== Danio rerio tfe3b (Transcription factor E3b isoform X4) ==

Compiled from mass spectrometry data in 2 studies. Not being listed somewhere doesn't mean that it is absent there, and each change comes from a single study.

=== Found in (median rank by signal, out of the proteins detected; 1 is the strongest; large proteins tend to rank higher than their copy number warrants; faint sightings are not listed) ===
atrium  #3700 of 5300 (1 study)

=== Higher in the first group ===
zebrafish PAC2 embryonic cell line cultured cells; day 28 (late stationary phase) vs day 4 (early exponential phase): 2-fold (n=3)
zebrafish PAC2 embryonic cell line cultured cells; day 18 (early stationary phase) vs day 7 (mid-exponential phase): 1.5-fold (n=3)